# COX5A, Uncharacterized protein, Cavia porcellus

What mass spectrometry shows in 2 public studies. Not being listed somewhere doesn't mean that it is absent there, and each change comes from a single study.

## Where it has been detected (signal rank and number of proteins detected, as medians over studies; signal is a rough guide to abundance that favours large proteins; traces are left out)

  cochlea  no. 380 of 1300 (1 study)
  retina  no. 1200 of 6600 (1 study)
  sclera  no. 1900 of 6100 (1 study)
  choroid  no. 2200 of 6700 (1 study)